# glutathione transferase (A0A0D9REZ6), Chlorocebus sabaeus

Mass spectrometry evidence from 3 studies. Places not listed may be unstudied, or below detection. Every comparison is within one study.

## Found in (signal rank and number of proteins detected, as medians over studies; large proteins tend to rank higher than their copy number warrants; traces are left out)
- Vero E6 cells (Chlorocebus sabaeus with Severe acute respiratory syndrome coronavirus 2)  #2800 of 5200 (2 studies)
- Vero E6 cells  #2700 of 5100 (2 studies, 2700 to 2800)
- COS-7 cells  #4200 of 7900 (1 study)